== isoleucine--tRNA ligase (IARS2), Felis catus ==

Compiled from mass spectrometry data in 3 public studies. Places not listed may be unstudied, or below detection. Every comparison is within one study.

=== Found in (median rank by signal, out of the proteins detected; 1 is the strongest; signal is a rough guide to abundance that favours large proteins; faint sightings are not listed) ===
• renal medulla  #510 of 2400 (1 study)
• renal cortex  #540 of 2600 (1 study)
• oocytes  #700 of 3200 (1 study)
• skeletal muscle  #620 of 2100 (1 study)